# rfc-2, RFC (DNA replication factor) family, Caenorhabditis elegans

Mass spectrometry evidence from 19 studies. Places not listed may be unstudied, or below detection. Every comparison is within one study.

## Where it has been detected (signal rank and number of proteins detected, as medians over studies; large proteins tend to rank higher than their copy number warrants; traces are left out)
- adult worm: #1000 of 1900 (1 study)
- embryo: #1000 of 1900 (1 study)
- whole animal: #1800 of 5000 (3 studies, 1600 to 2500)
- whole organism: #1700 of 4100 (6 studies, 1000 to 2500)
- whole body: #2000 of 5100 (4 studies, 1700 to 2200)
- gonad: #1500 of 2500 (1 study)

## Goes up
- adult day 10 vs adult day 1, in single whole adult Caenorhabditis elegans worms: 1.7-fold (n=10)
- cisplatin (300 ug/ml, 6 h) vs untreated, in sek-1 mutants, in 1-day-old adult Caenorhabditis elegans sek-1 mutant worms: 1.4-fold (n=4)

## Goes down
- UV-B (60 mJ/cm2, 6 h) vs mock treatment, in whole L1 larvae of Caenorhabditis elegans (wild type N2): 1.5-fold (n=5)
- day 5 vs day 1 of adulthood, wild type, in whole adult C. elegans worms: 1.6-fold (n=4)
- daf-2(e1370) vs wild type, both at day 15 of adulthood, in whole adult C. elegans worms: 2.5-fold (n=4)

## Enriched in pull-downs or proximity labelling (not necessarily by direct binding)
- anti-Lys48-linked polyubiquitin IP vs anti-FLAG control IP, in immunoprecipitates from wild-type Caenorhabditis elegans at day 5 of adulthood: 3.2-fold (n=3)
- Sip1 pull-down vs pre-immune serum control, at 37 °C, in antiserum co-immunoprecipitations from lysate of mixed-stage Caenorhabditis elegans worms: quantified only in Sip1 37 °C (n=3)

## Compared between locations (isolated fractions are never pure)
- gonad vs intestine, tissue pooled from five worms, in Caenorhabditis elegans: 19-fold higher (n=4)